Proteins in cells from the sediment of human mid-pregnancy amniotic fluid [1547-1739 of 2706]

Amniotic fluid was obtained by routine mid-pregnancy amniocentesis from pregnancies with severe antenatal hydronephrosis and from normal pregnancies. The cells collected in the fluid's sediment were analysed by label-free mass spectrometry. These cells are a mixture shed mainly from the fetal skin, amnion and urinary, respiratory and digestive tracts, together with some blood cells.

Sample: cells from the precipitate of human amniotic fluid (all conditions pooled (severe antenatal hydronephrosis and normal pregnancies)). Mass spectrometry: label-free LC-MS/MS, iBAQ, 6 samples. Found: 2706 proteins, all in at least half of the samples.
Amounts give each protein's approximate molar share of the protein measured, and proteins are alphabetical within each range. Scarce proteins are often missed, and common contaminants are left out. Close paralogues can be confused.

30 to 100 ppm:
ABHD11 [Q8NFV4]; ADAM9 [Q13443]; AFG3L2 [Q9Y4W6]; AIMP2 [Q13155]; ALDH4A1 [P30038]; AP1G1 [O43747]; ARHGAP29 [Q52LW3]; ATAD1 [Q8NBU5]; ATP13A1 [Q9HD20]; BLVRA [P53004]; CAMK2D [Q13557]; CD276 [Q5ZPR3]; CDC5L [Q99459]; CDCP1 [Q9H5V8]; CHMP6 [Q96FZ7]; CHTOP [Q9Y3Y2]; CMAS [Q8NFW8]; COA6 [Q5JTJ3]; CRIP2 [P52943]; CYB5R1 [Q9UHQ9].
DCBLD2 [Q96PD2]; DCXR [Q7Z4W1]; DLG1 [Q12959]; DSG2 [Q14126]; EEA1 [Q15075]; EIF3A [Q14152]; EIF3E [P60228]; EPDR1 [Q9UM22]; EXOSC4 [Q9NPD3]; FDPS [P14324]; GALNT3 [Q14435]; GDI1 [P31150]; GFM1 [Q96RP9]; GIPC1 [O14908]; GLDC [P23378]; GNL3 [Q9BVP2]; GTPBP4 [Q9BZE4]; HDAC2 [Q92769]; HLA-C [P10321]; HSP90AB4P [Q58FF6].
HSPH1 [Q92598]; IST1 [P53990]; ITGA5 [P08648]; ITM2B [Q9Y287]; KPNA4 [O00629]; LAMC2 [Q13753]; LMO7 [Q8WWI1]; LUC7L2 [Q9Y383]; MACF1 [Q9UPN3]; MAPK1 [P28482]; MRPL11 [Q9Y3B7]; MRPL16 [Q9NX20]; MRPL2 [Q5T653]; MRPL20 [Q9BYC9]; MRPS28 [Q9Y2Q9]; MRTO4 [Q9UKD2]; MTAP [Q13126]; MTX1 [Q13505]; MYH10 [P35580]; MYLK [Q15746].
NACA [E9PAV3]; NAMPT [P43490]; NANS [Q9NR45]; NCBP1 [Q09161]; NCSTN [Q92542]; NDUFB6 [O95139]; NEXN [Q0ZGT2]; NFU1 [Q9UMS0]; NPM3 [O75607]; NUP210 [Q8TEM1]; OXSR1 [O95747]; PACSIN2 [Q9UNF0]; PAFAH1B2 [P68402]; PARVA [Q9NVD7]; PBXIP1 [Q96AQ6]; PDXK [O00764]; PEX11B [O96011]; PLBD1 [Q6P4A8]; PLOD3 [O60568]; PLRG1 [O43660].
PNPT1 [Q8TCS8]; PRCP [P42785]; PRKRA [O75569]; PRPF6 [O94906]; PRRC1 [Q96M27]; PSMD4 [P55036]; PSMD8 [P48556]; PSME2 [Q9UL46]; QDPR [P09417]; RAB8B [Q92930]; RAI14 [Q9P0K7]; RBPMS [Q93062]; RDX [P35241]; RFTN1 [Q14699]; RMDN1 [Q96DB5]; RNPEP [Q9H4A4]; SCCPDH [Q8NBX0]; SIGMAR1 [Q99720]; SLC30A7 [Q8NEW0]; SLC35A4 [L0R6Q1].
SRM [P19623]; STAT1 [P42224]; SUN1 [O94901]; TFAM [Q00059]; TMEM214 [Q6NUQ4]; TMEM30A [Q9NV96]; TMEM70 [Q9BUB7]; TMX2 [Q9Y320]; TOLLIP [Q9H0E2]; TOM1 [O60784]; TRIM16/TRIM16L [O95361]; TRIM25 [Q14258]; UBAP2L [Q14157]; UFL1 [O94874]; UFM1 [P61960]; USP14 [P54578]; VAMP7 [P51809]; VTA1 [Q9NP79]; WDR43 [Q15061]; WDR77 [Q9BQA1].

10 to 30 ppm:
AP1S1 [P61966]; ARFGAP1 [Q8N6T3]; BCKDHA [P12694]; BOLA2 [Q9H3K6]; BPIFA1 [Q9NP55]; CHMP1B [Q7LBR1]; CLPX [O76031]; CP [P00450]; CRYBG1 [Q9Y4K1]; CSTF1 [Q05048]; DBNL [Q9UJU6]; DCDC2 [Q9UHG0].
DDX19A/DDX19B [Q9NUU7]; DNAJC11 [Q9NVH1]; DNAJC19 [Q96DA6]; DTYMK [P23919]; ELMOD2 [Q8IZ81]; EPS8L1 [Q8TE68]; ERMP1 [Q7Z2K6]; FBLIM1 [Q8WUP2]; FBN1 [P35555]; FCGR1A/FCGR1BP [P12314]; FSTL1 [Q12841]; FTSJ3 [Q8IY81].
GFPT1 [Q06210]; HAGH [Q16775]; ISCU [Q9H1K1]; LARS1 [Q9P2J5]; LNPEP [Q9UIQ6]; LRRN4 [Q8WUT4]; MAIP1 [Q8WWC4]; MAK16 [Q9BXY0]; MARS1 [P56192]; MPRIP [Q6WCQ1]; MRPL27 [Q9P0M9]; MRPL38 [Q96DV4].
MRPL9 [Q9BYD2]; MRPS7 [Q9Y2R9]; MYEF2 [Q9P2K5]; NDUFA6 [P56556]; NEU1 [Q99519]; NOC3L [Q8WTT2]; NPC1 [O15118]; NUP43 [Q8NFH3]; OSTF1 [Q92882]; PDCD5 [O14737]; PHPT1 [Q9NRX4]; PI4K2A [Q9BTU6].
POLR2E [P19388]; PPME1 [Q9Y570]; RBMS1 [P29558]; RCC2 [Q9P258]; RNF170 [Q96K19]; RPF2 [Q9H7B2]; RSU1 [Q15404]; SART1 [O43290]; SKIC8 [Q9GZS3]; SLC35B2 [Q8TB61]; SMARCA5 [O60264]; SMC1A [Q14683].
SRRM1 [Q8IYB3]; STIM1 [Q13586]; TACO1 [Q9BSH4]; THEM6 [Q8WUY1]; TJP1 [Q07157]; TMEM245 [Q9H330]; TSPAN14 [Q8NG11]; UCHL3 [P15374]; USP7 [Q93009]; UTP18 [Q9Y5J1]; XRN2 [Q9H0D6]; YIPF6 [Q96EC8].
YTHDF2 [Q9Y5A9].